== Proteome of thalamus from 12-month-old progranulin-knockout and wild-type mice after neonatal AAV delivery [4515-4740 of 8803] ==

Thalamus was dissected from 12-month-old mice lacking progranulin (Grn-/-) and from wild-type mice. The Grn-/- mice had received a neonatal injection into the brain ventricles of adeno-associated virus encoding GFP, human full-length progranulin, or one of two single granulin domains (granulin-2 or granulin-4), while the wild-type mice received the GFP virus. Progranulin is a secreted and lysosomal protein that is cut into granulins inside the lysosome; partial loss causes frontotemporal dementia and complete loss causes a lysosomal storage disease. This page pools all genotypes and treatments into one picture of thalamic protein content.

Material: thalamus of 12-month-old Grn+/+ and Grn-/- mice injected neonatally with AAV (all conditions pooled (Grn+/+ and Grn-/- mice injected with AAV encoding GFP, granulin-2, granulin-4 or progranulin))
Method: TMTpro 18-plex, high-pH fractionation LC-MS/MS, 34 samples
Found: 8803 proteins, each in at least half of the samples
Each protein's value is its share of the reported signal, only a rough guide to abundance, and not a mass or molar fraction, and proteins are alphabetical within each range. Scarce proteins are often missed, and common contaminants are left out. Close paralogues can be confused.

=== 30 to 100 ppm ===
1810009N02Rik
2410002F23Rik
Abca7
Abcc4
Abracl
Adora1
Akap8
Akap8l
Alg1
Amigo1
Anapc7
Angel2
Ap3m1
Apc2
Apoh
Aqr
Arhgef40
Arid1b
Arl2bp
Armcx2
Bad
Bcl2l1
Bicd2
Bri3bp
Brinp2
Capg
Ccdc28a
Ccdc30
Cdh4
Cerk
Clns1a
Cnot10
Cnot4
Cog1
Cog4
Col1a2
Col6a3
Coq7
Cpsf2
Cpsf3
Creb1
Csdc2
Ddx50
Dennd4a
Dhrs11
Dop1a
Dtd2
Dusp28
Ears2
Elavl4
Emc10
Eno3
Enpp4
Epha7
Ephb1
Ephb3
F8a1
Fam217b
Fam234a
Fer
Fndc3a
Fntb
Frmd5
Ftl1
Fyttd1
Galc
Gatad2b
Gbp9
Gdap2
Gldc
Gnpat
Gpkow
Grm4
H1f5
Hdac1
Heatr1
Hemk2
Hm13
Hmg20a
Hs1bp3
Hspa14
Ipo11
Irf2bpl
Itgb5
Kbtbd3
Kcnj16
Kcnj6
Klhl11
Krt18
Larp7
Lrrn1
Lsm12
Lsm14b
Lsm8
Mal2
Matn4
Mboat2
Mrpl14
Mrpl4
Mrpl44
Mrpl46
Mrpl55
Msh2
Msh4
Mtm1
Mto1
Mtpap
Mtus2
Ndufaf7
Noct
Pbrm1
Pcyt1a
Pdcl
Phlda3
Pip4p2
Pla2g15
Plrg1
Pmvk
Pnoc
Pogz
Poldip3
Prdx4
Psmg1
Ptprm
Q3TQI7 – Splicing factor C9orf78 homolog
Q8BXU8 – Sema domain-containing protein
Q8QZV8 – CREB-binding protein
Rab34
Rab3ip
Raf1
Rbck1
Rbm10
Rnps1
Rtf1
S100a6
S1pr5
Sec11c
Sephs1
Sh3bp1
Sh3pxd2a
Slc25a15
Slc5a7
Slc7a10
Slit1
Smarcal1
Spag7
Spcs2
Srsf11
Ssr3
Stambpl1
Stmn2
Ston2
Syvn1
Tmem38a
Tmod1
Tnrc6b
Tox2
Triap1
Trmt6
Tubb2b
Txnrd2
Ubac1
Ube2h
Ube2r2
Ubqln4
Unc119
Use1
Usp20
Vps26c
Vps37a
Vps37c
Wwp2
Xab2
Xpr1
Ythdf1

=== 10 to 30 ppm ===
Abcb6
Anapc2
Ash2l
Asic1
Asphd2
Cacnb2
Cfh
Champ1
Cplx3
Cr1l
Cyp2s1
Dennd5b
Deptor
Dtnb
Dync2i2
Enpp5
Faim
Fat3
Garem1
Get1
Gfm2
Hmgn1
Iba57
Ip6k1
Lipe
Man2b1
Mrpl40
Mtr
Otud7a
P0C913 – Overexpressed in colon carcinoma 1 protein homolog
Pars2
Pcbp4
Prrc1
Psmd10
Rbm6
Rnf34
Rnf7
Scd2
Shh
Shisa7
Slc30a10
Snx19
Srpk1
Tbc1d10a
Tbc1d22b
Tbc1d23
Tcaf1
Tmed8
Tomm40l
Ttl
Wdr17